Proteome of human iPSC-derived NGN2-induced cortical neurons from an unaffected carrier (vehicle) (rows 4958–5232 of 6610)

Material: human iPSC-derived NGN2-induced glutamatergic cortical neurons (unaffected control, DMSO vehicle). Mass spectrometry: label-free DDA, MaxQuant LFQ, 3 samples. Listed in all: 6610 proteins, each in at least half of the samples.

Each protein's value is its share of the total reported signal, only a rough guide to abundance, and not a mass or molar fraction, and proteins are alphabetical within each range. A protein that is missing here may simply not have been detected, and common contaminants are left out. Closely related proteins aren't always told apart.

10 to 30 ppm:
ABCB10 (ATP-binding cassette sub-family B member 10, mitochondrial) [Q9NRK6]
ADAM22 (Disintegrin and metalloproteinase domain-containing protein 22) [Q9P0K1]
AMOT (Angiomotin) [Q4VCS5]
ANAPC7 (Anaphase-promoting complex subunit 7) [Q9UJX3]
ARB2A (Cotranscriptional regulator ARB2A) [Q8WUF8]
ARFGAP3 (ADP-ribosylation factor GTPase-activating protein 3) [Q9NP61]
ARHGAP28 (Rho GTPase-activating protein 28) [Q9P2N2]
ARIH2 (E3 ubiquitin-protein ligase ARIH2) [O95376]
ATG16L1 (Autophagy-related protein 16-1) [Q676U5]
ATG2B (Autophagy-related protein 2 homolog B) [Q96BY7]
C9orf72 (Guanine nucleotide exchange factor C9orf72) [Q96LT7]
CCNK (Cyclin-K) [O75909]
CD2BP2 (CD2 antigen cytoplasmic tail-binding protein 2) [O95400]
CD44 (CD44 antigen) [P16070]
CLIP3 (CAP-Gly domain-containing linker protein 3) [Q96DZ5]
CLSTN1 (Calsyntenin-1) [O94985]
CNOT7 (CCR4-NOT transcription complex subunit 7) [Q9UIV1]
COA1 (Cytochrome c oxidase assembly factor 1 homolog) [Q9GZY4]
COA4 (Cytochrome c oxidase assembly factor 4 homolog, mitochondrial) [Q9NYJ1]
COL6A3 (Collagen alpha-3(VI) chain) [P12111]
COX11 (Cytochrome c oxidase assembly protein COX11, mitochondrial) [Q9Y6N1]
CPNE2 (Copine-2) [Q96FN4]
CPS1 (Carbamoyl-phosphate synthase [ammonia], mitochondrial) [P31327]
CYTH3 (Cytohesin-3) [O43739]
DAPK3 (Death-associated protein kinase 3) [O43293]
DDR1 (Epithelial discoidin domain-containing receptor 1) [Q08345]
DDX20 (Probable ATP-dependent RNA helicase DDX20) [Q9UHI6]
DERA (Deoxyribose-phosphate aldolase) [Q9Y315]
DGCR8 (Microprocessor complex subunit DGCR8) [Q8WYQ5]
DHRS7B (Dehydrogenase/reductase SDR family member 7B) [Q6IAN0]
DLL3 (Delta-like protein 3) [Q9NYJ7]
DNAJB12 (DnaJ homolog subfamily B member 12) [Q9NXW2]
DVL3 (Segment polarity protein dishevelled homolog DVL-3) [Q92997]
EBF1 (Transcription factor COE1) [Q9UH73]
EFR3B (Protein EFR3 homolog B) [Q9Y2G0]
EPCAM (Epithelial cell adhesion molecule) [P16422]
ERGIC2 (Endoplasmic reticulum-Golgi intermediate compartment protein 2) [Q96RQ1]
ESYT2 (Extended synaptotagmin-2) [A0FGR8]
EXD2 (Exonuclease 3'-5' domain-containing protein 2) [Q9NVH0]
F11R (Junctional adhesion molecule A) [Q9Y624]
FAM171B (Protein FAM171B) [Q6P995]
FAM20B (Glycosaminoglycan xylosylkinase) [O75063]
FBLIM1 (Filamin-binding LIM protein 1) [Q8WUP2]
FBXO41 (F-box only protein 41) [Q8TF61]
GATC (Glutamyl-tRNA(Gln) amidotransferase subunit C, mitochondrial) [O43716]
GDAP2 (Ganglioside-induced differentiation-associated protein 2) [Q9NXN4]
GINS4 (DNA replication complex GINS protein SLD5) [Q9BRT9]
GNAL (Guanine nucleotide-binding protein G(olf) subunit alpha) [P38405]
GON7 (EKC/KEOPS complex subunit GON7) [Q9BXV9]
GRN (Progranulin) [P28799]
GTF3C5 (General transcription factor 3C polypeptide 5) [Q9Y5Q8]
GYG1 (Glycogenin-1) [P46976]
ICA1L (Islet cell autoantigen 1-like protein) [Q8NDH6]
INTS4 (Integrator complex subunit 4) [Q96HW7]
IRF2BP1 (Interferon regulatory factor 2-binding protein 1) [Q8IU81]
IRF2BP2 (Interferon regulatory factor 2-binding protein 2) [Q7Z5L9]
KBTBD4 (Kelch repeat and BTB domain-containing protein 4) [Q9NVX7]
KCTD10 (BTB/POZ domain-containing adapter for CUL3-mediated RhoA degradation protein 3) [Q9H3F6]
LIX1L (LIX1-like protein) [Q8IVB5]
LZTR1 (Leucine-zipper-like transcriptional regulator 1) [Q8N653]
MED20 (Mediator of RNA polymerase II transcription subunit 20) [Q9H944]
METTL13 (eEF1A lysine and N-terminal methyltransferase) [Q8N6R0]
MIOS (GATOR2 complex protein MIOS) [Q9NXC5]
NADK (NAD kinase) [O95544]
NCBP3 (Nuclear cap-binding protein subunit 3) [Q53F19]
NOL6 (Nucleolar protein 6) [Q9H6R4]
OSBPL5 (Oxysterol-binding protein-related protein 5) [Q9H0X9]
OSGEPL1 (tRNA N6-adenosine threonylcarbamoyltransferase, mitochondrial) [Q9H4B0]
P3H4 (Endoplasmic reticulum protein SC65) [Q92791]
PAF1 (RNA polymerase II-associated factor 1 homolog) [Q8N7H5]
PBRM1 (Protein polybromo-1) [Q86U86]
PFKFB4 (6-phosphofructo-2-kinase/fructose-2,6-bisphosphatase 4) [Q16877]
PHIP (PH-interacting protein) [Q8WWQ0]
PIK3C3 (Phosphatidylinositol 3-kinase catalytic subunit type 3) [Q8NEB9]
PISD (Phosphatidylserine decarboxylase proenzyme, mitochondrial) [Q9UG56]
PITPNM2 (Membrane-associated phosphatidylinositol transfer protein 2) [Q9BZ72]
PKIG (cAMP-dependent protein kinase inhibitor gamma) [Q9Y2B9]
PLEKHM2 (Pleckstrin homology domain-containing family M member 2) [Q8IWE5]
PUM2 (Pumilio homolog 2) [Q8TB72]
PUS1 (Pseudouridylate synthase 1 homolog) [Q9Y606]
QRICH1 (Transcriptional regulator QRICH1) [Q2TAL8]
RAPGEF6 (Rap guanine nucleotide exchange factor 6) [Q8TEU7]
RCHY1 (RING finger and CHY zinc finger domain-containing protein 1) [Q96PM5]
RND3 (Rho-related GTP-binding protein RhoE) [P61587]
RNF11 (RING finger protein 11) [Q9Y3C5]
RRP1 (Ribosomal RNA processing protein 1 homolog A) [P56182]
RTF2 (Replication termination factor 2) [Q9BY42]
SCUBE3 (Signal peptide, CUB and EGF-like domain-containing protein 3) [Q8IX30]
SEMA7A (Semaphorin-7A) [O75326]
SHROOM2 (Protein Shroom2) [Q13796]
SLC25A15 (Mitochondrial ornithine transporter 1) [Q9Y619]
SLC6A15 (Sodium-dependent neutral amino acid transporter B(0)AT2) [Q9H2J7]
SLC7A6 (Y+L amino acid transporter 2) [Q92536]
SMG9 (Nonsense-mediated mRNA decay factor SMG9) [Q9H0W8]
SNX11 (Sorting nexin-11) [Q9Y5W9]
SP3 (Transcription factor Sp3) [Q02447]
SRBD1 (S1 RNA-binding domain-containing protein 1) [Q8N5C6]
ST6GALNAC5 (Alpha-N-acetylgalactosaminide alpha-2,6-sialyltransferase 5) [Q9BVH7]
ST8SIA2 (Alpha-2,8-sialyltransferase 8B) [Q92186]
STAG1 (Cohesin subunit SA-1) [Q8WVM7]
SVIL (Supervillin) [O95425]
SYT4 (Synaptotagmin-4) [Q9H2B2]
TATDN1 (Deoxyribonuclease TATDN1) [Q6P1N9]
TCEAL4 (Transcription elongation factor A protein-like 4) [Q96EI5]
TFB1M (Dimethyladenosine transferase 1, mitochondrial) [Q8WVM0]
TMUB1 (Transmembrane and ubiquitin-like domain-containing protein 1) [Q9BVT8]
TOR1B (Torsin-1B) [O14657]
TRIM16 (Tripartite motif-containing protein 16) [O95361]
UQCC6 (Ubiquinol-cytochrome c reductase complex assembly factor 6) [Q69YU5]
WDR3 (WD repeat-containing protein 3) [Q9UNX4]
WDR36 (WD repeat-containing protein 36) [Q8NI36]
WIZ (Protein Wiz) [O95785]
WRNIP1 (ATPase WRNIP1) [Q96S55]
XAB2 (Pre-mRNA-splicing factor SYF1) [Q9HCS7]
YEATS4 (YEATS domain-containing protein 4) [O95619]
YIPF1 (Protein YIPF1) [Q9Y548]
ZFYVE19 (Abscission/NoCut checkpoint regulator) [Q96K21]
ZKSCAN1 (Zinc finger protein with KRAB and SCAN domains 1) [P17029]
ZNF618 (Zinc finger protein 618) [Q5T7W0]

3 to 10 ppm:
AAMDC (Mth938 domain-containing protein) [Q9H7C9]
ACADS (Short-chain specific acyl-CoA dehydrogenase, mitochondrial) [P16219]
ACSF3 (Malonate--CoA ligase ACSF3, mitochondrial) [Q4G176]
ADAM9 (Disintegrin and metalloproteinase domain-containing protein 9) [Q13443]
AMDHD2 (N-acetylglucosamine-6-phosphate deacetylase) [Q9Y303]
ANO6 (Anoctamin-6) [Q4KMQ2]
ANXA4 (Annexin A4) [P09525]
APOL2 (Apolipoprotein L2) [Q9BQE5]
ARHGAP22 (Rho GTPase-activating protein 22) [Q7Z5H3]
ARHGAP5 (Rho GTPase-activating protein 5) [Q13017]
ARLN (Sarcoplasmic/endoplasmic reticulum calcium ATPase regulator ARLN) [Q8WVX3]
ATP11B (Phospholipid-transporting ATPase IF) [Q9Y2G3]
ATXN3 (Ataxin-3) [P54252]
B3GALT6 (Beta-1,3-galactosyltransferase 6) [Q96L58]
BAG2 (BAG family molecular chaperone regulator 2) [O95816]
BDH1 (D-beta-hydroxybutyrate dehydrogenase, mitochondrial) [Q02338]
BRAF (Serine/threonine-protein kinase B-raf) [P15056]
BRAP (BRCA1-associated protein) [Q7Z569]
C1orf50 (Uncharacterized protein C1orf50) [Q9BV19]
CA2 (Carbonic anhydrase 2) [P00918]
CCS (Copper chaperone for superoxide dismutase) [O14618]
CDC40 (Pre-mRNA-processing factor 17) [O60508]
CDKN1B (Cyclin-dependent kinase inhibitor 1B) [P46527]
CHD2 (Chromodomain-helicase-DNA-binding protein 2) [O14647]
CNOT4 (CCR4-NOT transcription complex subunit 4) [O95628]
COMMD5 (COMM domain-containing protein 5) [Q9GZQ3]
CPEB2 (Cytoplasmic polyadenylation element-binding protein 2) [Q7Z5Q1]
CPPED1 (Serine/threonine-protein phosphatase CPPED1) [Q9BRF8]
CPT1C (Palmitoyl thioesterase CPT1C) [Q8TCG5]
CST3 (Cystatin-C) [P01034]
CYLD (Ubiquitin carboxyl-terminal hydrolase CYLD) [Q9NQC7]
DBNDD1 (Dysbindin domain-containing protein 1) [Q9H9R9]
DCTD (Deoxycytidylate deaminase) [P32321]
DDX27 (Probable ATP-dependent RNA helicase DDX27) [Q96GQ7]
DDX56 (Probable ATP-dependent RNA helicase DDX56) [Q9NY93]
DGKB (Diacylglycerol kinase beta) [Q9Y6T7]
DHFR/DHFR2 (Dihydrofolate reductase) [P00374]
DMAP1 (DNA methyltransferase 1-associated protein 1) [Q9NPF5]
DMD (Dystrophin) [P11532]
DNAH17 (Dynein axonemal heavy chain 17) [Q9UFH2]
DPY19L3 (Protein C-mannosyl-transferase DPY19L3) [Q6ZPD9]
EFNB1 (Ephrin-B1) [P98172]
EFNB3 (Ephrin-B3) [Q15768]
ELOA (Elongin-A) [Q14241]
EPB41L2 (Band 4.1-like protein 2) [O43491]
EPHA7 (Ephrin type-A receptor 7) [Q15375]
EPS15 (Epidermal growth factor receptor substrate 15) [P42566]
FAM234B (Protein FAM234B) [A2RU67]
FBN1 (Fibrillin-1) [P35555]
FOXK1 (Forkhead box protein K1) [P85037]
FUT11 (GDP-fucose protein O-fucosyltransferase 4) [Q495W5]
GAREM2 (GRB2-associated and regulator of MAPK protein 2) [Q75VX8]
GLTP (Glycolipid transfer protein) [Q9NZD2]
GOLGA7B (Golgin subfamily A member 7B) [Q2TAP0]
GPR155 (Lysosomal cholesterol signaling protein) [Q7Z3F1]
GRIK3 (Glutamate receptor ionotropic, kainate 3) [Q13003]
HECW1 (E3 ubiquitin-protein ligase HECW1) [Q76N89]
HGFAC (Hepatocyte growth factor activator serine protease) [Q04756]
HGH1 (Protein HGH1 homolog) [Q9BTY7]
HS6ST1 (Heparan-sulfate 6-O-sulfotransferase 1) [O60243]
ICMT (Protein-S-isoprenylcysteine O-methyltransferase) [O60725]
IGF2 (Insulin-like growth factor 2) [P01344]
INPP5K (Inositol polyphosphate 5-phosphatase K) [Q9BT40]
INPPL1 (Phosphatidylinositol 3,4,5-trisphosphate 5-phosphatase 2) [O15357]
INTS12 (Integrator complex subunit 12) [Q96CB8]
INTS7 (Integrator complex subunit 7) [Q9NVH2]
JMJD6 (Bifunctional arginine demethylase and lysyl-hydroxylase JMJD6) [Q6NYC1]
KLHL22 (Kelch-like protein 22) [Q53GT1]
LGALS3 (Galectin-3) [P17931]
LGALS8 (Galectin-8) [O00214]
LRFN5 (Leucine-rich repeat and fibronectin type-III domain-containing protein 5) [Q96NI6]
LUZP1 (Leucine zipper protein 1) [Q86V48]
MAPK7 (Mitogen-activated protein kinase 7) [Q13164]
MARK4 (MAP/microtubule affinity-regulating kinase 4) [Q96L34]
MBTPS2 (Membrane-bound transcription factor site-2 protease) [O43462]
MED14 (Mediator of RNA polymerase II transcription subunit 14) [O60244]
MED29 (Mediator of RNA polymerase II transcription subunit 29) [Q9NX70]
METTL15 (12S rRNA N(4)-cytidine methyltransferase METTL15) [A6NJ78]
METTL26 (Methyltransferase-like 26) [Q96S19]
MFN1 (Mitofusin-1) [Q8IWA4]
MKRN1 (E3 ubiquitin-protein ligase makorin-1) [Q9UHC7]
MOCS1 (Molybdenum cofactor biosynthesis protein 1) [Q9NZB8]
MZT1 (Mitotic-spindle organizing protein 1) [Q08AG7]
NAA38 (N-alpha-acetyltransferase 38, NatC auxiliary subunit) [Q9BRA0]
NADSYN1 (Glutamine-dependent NAD(+) synthetase) [Q6IA69]
NCAPG (Condensin complex subunit 3) [Q9BPX3]
NFYB (Nuclear transcription factor Y subunit beta) [P25208]
NOL10 (Nucleolar protein 10) [Q9BSC4]
NOP10 (H/ACA ribonucleoprotein complex subunit 3) [Q9NPE3]
OPHN1 (Oligophrenin-1) [O60890]
PDCL (Phosducin-like protein) [Q13371]
PDZD8 (PDZ domain-containing protein 8) [Q8NEN9]
PHAX (Phosphorylated adapter RNA export protein) [Q9H814]
PHC2 (Polyhomeotic-like protein 2) [Q8IXK0]
PIKFYVE (1-phosphatidylinositol 3-phosphate 5-kinase) [Q9Y2I7]
PLEKHA6 (Pleckstrin homology domain-containing family A member 6) [Q9Y2H5]
POLR2G (DNA-directed RNA polymerase II subunit RPB7) [P62487]
POP1 (Ribonucleases P/MRP protein subunit POP1) [Q99575]
POU3F2 (POU domain, class 3, transcription factor 2) [P20265]
PPP2R1B (Serine/threonine-protein phosphatase 2A 65 kDa regulatory subunit A beta isoform) [P30154]
RAI1 (Retinoic acid-induced protein 1) [Q7Z5J4]
RAVER1 (Ribonucleoprotein PTB-binding 1) [Q8IY67]
RBM4B (RNA-binding protein 4B) [Q9BQ04]
RBMS3 (RNA-binding motif, single-stranded-interacting protein 3) [Q6XE24]
RETSAT (All-trans-retinol 13,14-reductase) [Q6NUM9]
RNF5 (E3 ubiquitin-protein ligase RNF5) [Q99942]
RNGTT (mRNA-capping enzyme) [O60942]
RWDD4 (RWD domain-containing protein 4) [Q6NW29]
SAT2 (Thialysine N-epsilon-acetyltransferase) [Q96F10]
SCAF1 (Splicing factor, arginine/serine-rich 19) [Q9H7N4]
SCGN (Secretagogin) [O76038]
SCLY (Selenocysteine lyase) [Q96I15]
SCML2 (Sex comb on midleg-like protein 2) [Q9UQR0]
SCN2B (Sodium channel regulatory subunit beta-2) [O60939]
SDE2 (Splicing regulator SDE2) [Q6IQ49]
SEC24D (Protein transport protein Sec24D) [O94855]
SENP8 (Sentrin-specific protease 8) [Q96LD8]
SIKE1 (Suppressor of IKBKE 1) [Q9BRV8]
SIRT3 (NAD-dependent protein deacetylase sirtuin-3, mitochondrial) [Q9NTG7]
SLC12A6 (Solute carrier family 12 member 6) [Q9UHW9]
SLC44A1 (Choline transporter-like protein 1) [Q8WWI5]
SLC5A3 (Sodium/myo-inositol cotransporter) [P53794]
SLITRK1 (SLIT and NTRK-like protein 1) [Q96PX8]
SMN1 (Survival motor neuron protein) [Q16637]
SNX15 (Sorting nexin-15) [Q9NRS6]
SRR (Serine racemase) [Q9GZT4]
STAMBPL1 (AMSH-like protease) [Q96FJ0]
SUGP1 (SURP and G-patch domain-containing protein 1) [Q8IWZ8]
SYT3 (Synaptotagmin-3) [Q9BQG1]
TENM1 (Teneurin-1) [Q9UKZ4]
TMEM63C (Osmosensitive cation channel TMEM63C) [Q9P1W3]
TRAPPC12 (Trafficking protein particle complex subunit 12) [Q8WVT3]
TRIM32 (E3 ubiquitin-protein ligase TRIM32) [Q13049]
TRIP13 (Pachytene checkpoint protein 2 homolog) [Q15645]
TRMT1L (tRNA (guanine(27)-N(2))-dimethyltransferase) [Q7Z2T5]
TTC17 (Tetratricopeptide repeat protein 17) [Q96AE7]
TUB (Tubby protein homolog) [P50607]
TUT4 (Terminal uridylyltransferase 4) [Q5TAX3]
TUT7 (Terminal uridylyltransferase 7) [Q5VYS8]
TXNL4A (Thioredoxin-like protein 4A) [P83876]
UBE2T (Ubiquitin-conjugating enzyme E2 T) [Q9NPD8]
UBR5 (E3 ubiquitin-protein ligase UBR5) [O95071]
UNG (Uracil-DNA glycosylase) [P13051]
UPF2 (Regulator of nonsense transcripts 2) [Q9HAU5]
USP19 (Ubiquitin carboxyl-terminal hydrolase 19) [O94966]
USP33 (Ubiquitin carboxyl-terminal hydrolase 33) [Q8TEY7]
UTP20 (Small subunit processome component 20 homolog) [O75691]
VPS37B (Vacuolar protein sorting-associated protein 37B) [Q9H9H4]
WDR45 (WD repeat domain phosphoinositide-interacting protein 4) [Q9Y484]
WDSUB1 (WD repeat, SAM and U-box domain-containing protein 1) [Q8N9V3]
ZDHHC13 (Palmitoyltransferase ZDHHC13) [Q8IUH4]
ZDHHC14 (Palmitoyltransferase ZDHHC14) [Q8IZN3]
ZFP91 (E3 ubiquitin-protein ligase ZFP91) [Q96JP5]
ZFYVE16 (Zinc finger FYVE domain-containing protein 16) [Q7Z3T8]
ZNF362 (Zinc finger protein 362) [Q5T0B9]
ZNF532 (Zinc finger protein 532) [Q9HCE3]